Dihydrokaempferol

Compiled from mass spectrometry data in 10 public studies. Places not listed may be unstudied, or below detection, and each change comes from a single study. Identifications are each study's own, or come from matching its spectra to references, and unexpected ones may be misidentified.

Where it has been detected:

• whole plant (Arabidopsis thaliana)	1 study
• plant tissue (Arundina graminifolia)	1 study
• plant tissue (Begonia cucullata)	1 study
• plant tissue (Cercis glabra)	1 study
• plant tissue (Cheniella glauca)	1 study
• plant tissue (Cycas revoluta)	1 study
• plant extract (Euphorbiaceae)	1 study
• edible part (Fragaria x ananassa)	1 study
• plant tissue (Gardenia jasminoides)	1 study
• edible part (Glycine max)	1 study
• plant tissue (Hypericum longistylum)	1 study
• plant tissue (Illicium henryi)	1 study
• plant tissue (Indigofera bungeana)	1 study
• plant tissue (Lycium chinense)	1 study
• plant tissue (Manihot esculenta)	1 study
• plant tissue (Morus alba)	1 study
• cecum (Mus musculus with Escherichia coli)	1 study
• stomach contents (Mus musculus)	1 study
• dried herb (Origanum vulgare)	1 study
• edible part (Phaseolus vulgaris)	1 study
• plant tissue (Prunus persica)	1 study
• edible part (Pyrus communis)	1 study
• plant tissue (Quercus aliena)	1 study
• plant tissue (Schisandra chinensis)	1 study
• tuber skin (Solanum tuberosum with Colletotrichum coccodes)	1 study
• tuber (Solanum tuberosum)	1 study
• herb (Thymus vulgaris)	1 study
• mixed tissues (Toxicodendron succedaneum)	1 study
• feces (microbial community with Homo sapiens)	1 study